## Drosophila melanogaster Ns4 – Guanine nucleotide-binding protein-like 1

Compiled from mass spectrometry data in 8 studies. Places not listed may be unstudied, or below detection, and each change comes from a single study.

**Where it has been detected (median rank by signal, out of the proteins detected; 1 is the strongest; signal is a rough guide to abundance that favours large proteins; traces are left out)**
• S2R+ cells  #1500 of 4200 (1 study)
• testis  #2700 of 5700 (1 study)
• head  #2900 of 5800 (2 studies, 2900 to 3000)
• prepupa  #4600 of 6900 (1 study)

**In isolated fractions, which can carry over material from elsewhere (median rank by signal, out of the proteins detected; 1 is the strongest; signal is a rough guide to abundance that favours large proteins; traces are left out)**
• L2-4 cells, final pellet  #860 of 3300 (1 study)

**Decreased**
• indirect flight muscles of adult Drosophila melanogaster | salm knockdown vs wild type | 2.6x (n=2)

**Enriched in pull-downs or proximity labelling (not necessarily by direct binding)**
• oligo-dT polyA+ RNA pull-downs from Drosophila S2 cells | UV crosslinked vs non-crosslinked | 4.3x (n=3)
• oligo-dT polyA+ RNA pull-downs from Drosophila S2 cells | formaldehyde crosslinked vs non-crosslinked | 5.3x (n=3)